== GTPase Der (der) in Cupriavidus metallidurans ==

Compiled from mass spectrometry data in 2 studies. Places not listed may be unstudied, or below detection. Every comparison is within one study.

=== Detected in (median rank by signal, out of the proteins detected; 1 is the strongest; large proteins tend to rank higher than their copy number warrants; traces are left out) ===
* cultured cells  rank 480 of 1900 (2 studies, 400 to 560)

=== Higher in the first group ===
* copper ions (2 days) vs untreated, in Cupriavidus metallidurans CH34 cells in mineral water: 2.9-fold (n=3)
* copper ions (3 days) vs untreated, in Cupriavidus metallidurans CH34 cells in mineral water: 2.7-fold (n=3)
* copper ions (4 days) vs untreated, in Cupriavidus metallidurans CH34 cells in mineral water: 2.9-fold (n=3)